**ilvB, Acetolactate synthase in Staphylococcus aureus**

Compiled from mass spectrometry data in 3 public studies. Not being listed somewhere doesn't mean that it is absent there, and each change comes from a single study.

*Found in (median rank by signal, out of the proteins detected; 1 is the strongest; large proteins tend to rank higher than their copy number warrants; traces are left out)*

- cultured cells [rank 980 of 1600 (2 studies, 610 to 1300)]

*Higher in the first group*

- growth on bovine serum vs growth on BHI — Staphylococcus aureus JE2 (MRSA) cultures grown on agar — 2.1× (n=5)

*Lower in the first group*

- crizotinib (0.5x MIC, 2 h) vs untreated — S. aureus Newman cultured in TSB — 3.8× (n=3)
- growth in milk vs growth on bovine serum — Staphylococcus aureus JE2 (MRSA) cultures grown on agar — 2.2× (n=5)